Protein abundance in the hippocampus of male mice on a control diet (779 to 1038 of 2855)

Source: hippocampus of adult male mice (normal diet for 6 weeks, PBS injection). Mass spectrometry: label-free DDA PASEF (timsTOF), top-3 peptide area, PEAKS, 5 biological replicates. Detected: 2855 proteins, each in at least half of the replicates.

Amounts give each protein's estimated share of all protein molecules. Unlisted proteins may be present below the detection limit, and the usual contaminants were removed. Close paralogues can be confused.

779. Anxa5	0.022%
780. Plppr2	0.022%
781. Vcl	0.022%
782. Pex5l	0.022%
783. Cpne4	0.022%
784. Epb41l2	0.022%
785. Rps17	0.022%
786. Prep	0.022%
787. Rpl10a	0.022%
788. Atp8a1	0.022%
789. Nono	0.022%
790. G3bp1	0.021%
791. Psmb2	0.021%
792. Tp53bp1	0.021%
793. Gng12	0.021%
794. Vps26a	0.021%
795. Mapre2	0.021%
796. Rcn2	0.021%
797. Gphn	0.021%
798. Agap3	0.021%
799. Ogt	0.021%
800. Ube2n	0.021%
801. Atic	0.021%
802. H1-3	0.021%
803. Actn2	0.021%
804. Rab5b	0.021%
805. Tpp2	0.021%
806. Ntrk2	0.021%
807. Psmb1	0.021%
808. Dnaja2	0.021%
809. Cpe	0.021%
810. Snd1	0.021%
811. Cttnbp2	0.021%
812. Kif21a	0.021%
813. Nrxn1	0.021%
814. Slc2a1	0.021%
815. Vim	0.021%
816. Adam22	0.021%
817. Oat	0.021%
818. Adam11	0.021%
819. Grm7	0.021%
820. Actr1a	0.021%
821. Ppp1r9b	0.021%
822. Grhpr	0.02%
823. Hadhb	0.02%
824. Acadl	0.02%
825. Kbtbd11	0.02%
826. Cndp2	0.02%
827. Gsk3b	0.02%
828. Rps10	0.02%
829. Dars1	0.02%
830. Clasp2	0.02%
831. Prxl2a	0.02%
832. Ncl	0.02%
833. Ak1	0.02%
834. Nme1	0.02%
835. Flot1	0.02%
836. Drg2	0.02%
837. Sdhc	0.02%
838. Acaa2	0.02%
839. Inpp1	0.02%
840. Tmed10	0.02%
841. Rpl27	0.02%
842. Ppa1	0.02%
843. Sfxn1	0.02%
844. Maob	0.02%
845. Ndufa12	0.02%
846. Srr	0.02%
847. Lmnb2	0.02%
848. Psma1	0.02%
849. Hnrnpab	0.02%
850. Dtd1	0.02%
851. Ppp3r1	0.02%
852. Rgs7	0.02%
853. Slc32a1	0.02%
854. Cyria	0.02%
855. Camkk1	0.02%
856. Eif3l	0.02%
857. Ppp2r5e	0.02%
858. Mtcl3	0.02%
859. Stx7	0.02%
860. Nme2	0.019%
861. Npm1	0.019%
862. Slc4a10	0.019%
863. Cul5	0.019%
864. Cd200	0.019%
865. Vcan	0.019%
866. Aldh1l1	0.019%
867. Myl12b	0.019%
868. Fxyd6	0.019%
869. Cdc37	0.019%
870. Gars1	0.019%
871. Pafah1b2	0.019%
872. Rps9	0.019%
873. Mapk3	0.019%
874. Cab39	0.019%
875. Rpn1	0.019%
876. Kif5c	0.019%
877. Arhgap21	0.019%
878. Fbxo2	0.019%
879. Cyb5r1	0.019%
880. Nars1	0.019%
881. Psmd11	0.019%
882. Ncs1	0.019%
883. Etfdh	0.018%
884. Rpl22	0.018%
885. Arhgap1	0.018%
886. Srsf3	0.018%
887. Prkar1b	0.018%
888. Acsl6	0.018%
889. Hdlbp	0.018%
890. Rpl23a	0.018%
891. Plpp3	0.018%
892. Hspa1a	0.018%
893. Magoh	0.018%
894. Gna11	0.018%
895. Shank1	0.018%
896. Rab3b	0.018%
897. Bpnt1	0.018%
898. Sec22b	0.018%
899. Ndufs4	0.018%
900. Uba5	0.018%
901. Rap1a	0.018%
902. Cdk5	0.018%
903. Ptpn5	0.018%
904. Cpne7	0.018%
905. Cavin1	0.018%
906. Lingo1	0.018%
907. Get3	0.018%
908. Rpl18a	0.018%
909. Cops8	0.018%
910. Rpl5	0.018%
911. Picalm	0.018%
912. Rasal1	0.018%
913. Gatd3	0.018%
914. Hmox2	0.018%
915. Alg2	0.018%
916. Arf6	0.018%
917. Prepl	0.018%
918. Plxna4	0.018%
919. Tomm40	0.018%
920. Ndufb11	0.018%
921. Ndrg3	0.018%
922. Kcnd2	0.018%
923. Purb	0.018%
924. Rhog	0.018%
925. Nebl	0.017%
926. Rpl15	0.017%
927. Iqsec2	0.017%
928. Lamb2	0.017%
929. Nrxn3	0.017%
930. Spr	0.017%
931. Tiprl	0.017%
932. Hnrnpa0	0.017%
933. Rtcb	0.017%
934. Pmm1	0.017%
935. Kctd4	0.017%
936. Pdcd6	0.017%
937. Faah	0.017%
938. Tspan7	0.017%
939. Eci1	0.017%
940. Aifm1	0.017%
941. Acat2	0.017%
942. Set	0.017%
943. Ppib	0.017%
944. Cttn	0.017%
945. Gng7	0.017%
946. Agk	0.017%
947. Ryr2	0.017%
948. Mpp2	0.017%
949. Atxn2	0.017%
950. Rnh1	0.017%
951. Vars1	0.017%
952. Ptprs	0.017%
953. Rps7	0.017%
954. Scamp3	0.017%
955. Gdap1l1	0.017%
956. Gabra1	0.017%
957. Scai	0.017%
958. Eif4a1	0.017%
959. Actc1	0.017%
960. Kif1a	0.017%
961. Rpl21	0.017%
962. Glod4	0.017%
963. Ddb1	0.017%
964. Ganab	0.017%
965. Dgkg	0.017%
966. Sms	0.017%
967. Prmt1	0.017%
968. Psmc1	0.017%
969. Sik3	0.017%
970. Rps4x	0.017%
971. Ddx39b	0.017%
972. Psmc5	0.017%
973. Rpl8	0.017%
974. Ctsd	0.016%
975. Rps24	0.016%
976. Uso1	0.016%
977. Mtx2	0.016%
978. Lrpprc	0.016%
979. Scn2a	0.016%
980. Rap1b	0.016%
981. Macf1	0.016%
982. Tpm1	0.016%
983. C2cd2l	0.016%
984. Elmo2	0.016%
985. Pdia4	0.016%
986. Pgd	0.016%
987. Hycc2	0.016%
988. Paics	0.016%
989. Micos13	0.016%
990. Scrn3	0.016%
991. Cops7a	0.016%
992. Dbt	0.016%
993. Gatad2b	0.016%
994. Pitpnm2	0.016%
995. Pea15	0.016%
996. Ndufb2	0.016%
997. Pdia6	0.016%
998. Cops3	0.016%
999. Mecp2	0.016%
1000. Tardbp	0.016%
1001. Scn1b	0.016%
1002. Arcn1	0.016%
1003. Fus	0.016%
1004. Mpi	0.016%
1005. Man2c1	0.016%
1006. Sgip1	0.016%
1007. Ewsr1	0.016%
1008. Rpl32	0.016%
1009. Rap2a	0.016%
1010. Hexb	0.016%
1011. Pclo	0.016%
1012. Pals2	0.016%
1013. Kif2a	0.016%
1014. Arl6ip5	0.016%
1015. Tecr	0.016%
1016. Cep41	0.015%
1017. Arfgef1	0.015%
1018. Anxa11	0.015%
1019. Farp1	0.015%
1020. Actr1b	0.015%
1021. Atp2b4	0.015%
1022. Abhd12	0.015%
1023. Cops5	0.015%
1024. Stx12	0.015%
1025. Rpl6	0.015%
1026. Me3	0.015%
1027. Myo18a	0.015%
1028. Anxa7	0.015%
1029. Gna13	0.015%
1030. Tpt1	0.015%
1031. Csnk2b	0.015%
1032. Dusp3	0.015%
1033. Psma2	0.015%
1034. Acot13	0.015%
1035. Hp1bp3	0.015%
1036. Rpl30	0.015%
1037. Snx1	0.015%
1038. Rap1gap	0.015%